**PA2010, Probable transcriptional regulator in Pseudomonas aeruginosa [Q9I2A1]**

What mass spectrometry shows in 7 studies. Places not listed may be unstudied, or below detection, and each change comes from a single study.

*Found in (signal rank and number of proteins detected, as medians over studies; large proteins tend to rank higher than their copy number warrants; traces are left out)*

cultured cells	rank 1900 of 3800 (5 studies, 1100 to 2400)
cultured cells (Pseudomonas aeruginosa with Pseudomonas phage phiKZ)	rank 2000 of 3300 (1 study)
cultured cells (Pseudomonas aeruginosa with Pseudomonas phage WCHPA-P1)	rank 2300 of 3400 (1 study)

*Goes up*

oxaborole-resistant mutant 7 vs wild type [Pseudomonas aeruginosa cultured in LB medium to early stationary phase]: 1.8-fold (n=4)
oxaborole-resistant mutant 10 vs wild type [Pseudomonas aeruginosa cultured in LB medium to early stationary phase]: 2.2-fold (n=4)
oxaborole-resistant mutant 11 vs wild type [Pseudomonas aeruginosa cultured in LB medium to early stationary phase]: 2.6-fold (n=4)